**Mus musculus Dnajb14 – DnaJ homolog subfamily B member 14**

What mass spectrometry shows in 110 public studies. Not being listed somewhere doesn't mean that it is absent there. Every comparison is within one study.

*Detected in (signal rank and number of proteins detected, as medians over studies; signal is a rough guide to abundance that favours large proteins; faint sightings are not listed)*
lung adenocarcinoma cells [no. 1200 of 5500 (1 study)]
pancreas [no. 1500 of 7900 (1 study)]
Paneth cells [no. 1300 of 4600 (1 study)]
Paneth cells (Mus musculus with Salmonella enterica) [no. 1400 of 4600 (1 study)]
forebrain excitatory neurons [no. 1800 of 4700 (1 study)]
dorsal root ganglion [no. 2600 of 7900 (3 studies, 2300 to 2900)]
striatum [no. 2900 of 7800 (3 studies, 2600 to 3800)]
prefrontal cortex [no. 2800 of 6200 (3 studies, 2800 to 3600)]
brain endothelial cells [no. 3100 of 7200 (1 study)]
thalamus [no. 3400 of 8800 (1 study)]
osteoclasts [no. 2200 of 3500 (1 study)]
blood progenitor cells [no. 3300 of 8300 (1 study)]
cerebral cortex [no. 3100 of 7000 (5 studies, 2300 to 4400)]
hippocampus [no. 3100 of 6600 (11 studies, middle half 2600 to 3500)]
cortical astrocytes [no. 3100 of 6500 (1 study)]
frontal cortex [no. 2900 of 5400 (2 studies, 2800 to 2900)]
colon epithelium (Mus musculus with Citrobacter rodentium) [no. 3100 of 6300 (1 study)]
NSC-34 cells [no. 3100 of 6300 (1 study)]
C2C12 cells [no. 3400 of 7200 (1 study)]
cerebellum [no. 3300 of 6600 (5 studies, 2200 to 4100)]
pancreatic cancer cells [no. 3400 of 7100 (1 study)]
brain [no. 3400 of 6900 (15 studies, middle half 3200 to 3900)]
bone marrow-derived macrophages [no. 3300 of 6500 (3 studies, 2300 to 5000)]
hippocampal CA pyramidal cell layer [no. 2600 of 3800 (1 study)]
N9 microglia [no. 3300 of 6300 (1 study)]
liver [no. 3400 of 6100 (6 studies, 2800 to 4800)]
intestinal crypts [no. 2800 of 4100 (1 study)]
podocytes [no. 3800 of 7400 (1 study)]
retina [no. 3500 of 6100 (2 studies, 2100 to 4800)]
splenic red pulp macrophages [no. 3600 of 6400 (1 study)]
small intestine epithelium [no. 3200 of 4900 (1 study)]
skeletal muscle [no. 3900 of 7500 (2 studies, 2800 to 5100)]
hypothalamus [no. 3900 of 7100 (2 studies, 3500 to 4200)]
RAW264.7 cells [no. 3600 of 6200 (1 study)]
colon epithelial cells [no. 3900 of 6800 (1 study)]
spinal cord macrophages [no. 4300 of 8400 (1 study)]
colon [no. 4400 of 8700 (2 studies, 3800 to 5000)]
kidney [no. 4200 of 8200 (2 studies, 3600 to 4900)]
late 2-cell embryo [no. 3400 of 5200 (2 studies, 3400 to 3500)]
Hoxb8-derived macrophages [no. 3400 of 5100 (2 studies, 2900 to 3900)]
J774A.1 cells [no. 3700 of 5900 (1 study)]
cultured microglia [no. 4100 of 7000 (1 study)]
primary neurons [no. 4700 of 9200 (1 study)]
macrophages [no. 3700 of 5500 (2 studies)]
thoracic aorta [no. 4500 of 7900 (1 study)]
BV-2 cells [no. 4600 of 8100 (1 study)]
hippocampal neurons [no. 4400 of 7300 (2 studies, 3700 to 5200)]
tenocytes [no. 4100 of 6200 (1 study)]
astrocytes [no. 4300 of 6800 (2 studies, 3700 to 4900)]
embryonic fibroblasts [no. 4600 of 7300 (4 studies, 2700 to 5400)]
cortex [no. 4500 of 6700 (1 study)]
NIH-3T3 cells [no. 4600 of 6800 (1 study)]
pancreatic islets [no. 5200 of 8500 (2 studies, 4800 to 5500)]
microglia [no. 4800 of 7200 (4 studies, 4000 to 5900)]
IMG microglial cells [no. 5000 of 7700 (2 studies, 4400 to 5700)]
round spermatids [no. 4800 of 7000 (1 study)]
gonadal white adipocytes [no. 5000 of 7600 (1 study)]
spinal cord stem cell cultures [no. 5100 of 7700 (1 study)]
glomeruli [no. 5900 of 9700 (1 study)]
MIN6 cells [no. 5700 of 8300 (1 study)]
visceral adipose tissue [no. 6100 of 8700 (1 study)]

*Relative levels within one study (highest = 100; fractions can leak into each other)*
dorsal root ganglion 100, dorsal spinal cord 59, sciatic nerve 24
fractions of 4T1 cells: blebbisomes 100, motile vesicles 58, 2800 g pellet 35, small extracellular vesicles 32, down to large extracellular vesicles 8

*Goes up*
wild-type C. rodentium-attached cells (6 dpi) vs uninfected — EpCAM+ colonic epithelial cells sorted from distal colon of C57BL/6 mice — 1.5-fold (n=3)
CRM12 C. rodentium-attached cells (6 dpi) vs uninfected — EpCAM+ colonic epithelial cells sorted from distal colon of C57BL/6 mice — 1.6-fold (n=3)
4 weeks vs 1 week of age — kidney of C57BL/6J mice — 1.6-fold (n=10)
late 2-cell embryo vs late 1-cell embryo — mouse oocytes and preimplantation embryos — quantified only in late 2-cell (n=3)
hepatocyte Tsc1 knockout with RagA GTP vs wild type — livers of adult female mice after 24 h fasting — 1.5-fold (n=4)
bleomycin-induced fibrosis at day 28 vs healthy day 0 — lung tissue of mice — 1.6-fold (n=4)
APP NL-G-F knock-in vs wild type, 6 months old — CD11b-positive microglia isolated from cerebrum of mice — 2.4-fold (n=3)
APP NL-G-F knock-in vs wild type, 12 months old — CD11b-positive microglia isolated from cerebrum of mice — 3.2-fold (n=3)
round spermatids vs late diplotene spermatocytes — sorted male germ cells from mouse testis — 2-fold (n=3)

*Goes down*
day 3 vs day 0 of reprogramming, CYLD-deficient — mouse embryonic fibroblasts and early iPSC colonies during reprogramming with Yamanaka factors — quantified only in KO day 0 (n=3)
50 nM rapamycin (40 h) vs DMSO in Ctu1 knockout cells — mouse EPP2 pancreatic cancer cells with doxycycline-induced Cas9 — 1.9-fold (n=5)
LPS (24 h) vs untreated, in wild type cells — immortalized adult-derived mouse microglial (IMG) cells — 2.1-fold (n=3)
LPS (24 h) vs untreated, in Kdm5b knockout cells — immortalized adult-derived mouse microglial (IMG) cells — 2.1-fold (n=3)
Ndufs4 knockout vs non-targeting control — allograft tumors of mouse melanoma cells grown in C57BL/6 mice — 1.3-fold (n=4)

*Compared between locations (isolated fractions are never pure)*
MoVes vs large EVs — extracellular vesicles from mouse 4T1 breast cancer cells — 4.6-fold higher (n=3)
cerebellum vs frontal cortex — Mus musculus — 1.6-fold higher (n=8)
cTECs vs mTECs — Mus musculus — 1.3-fold lower (n=3)
dorsal spinal cord vs dorsal root ganglia — Mus musculus — 1.7-fold lower (n=6)
kidney vs brain — Mus musculus — 1.6-fold lower (n=2)
kidney vs brain — Mus musculus — 1.7-fold lower (n=2)
liver vs brain — Mus musculus — 1.6-fold lower (n=2)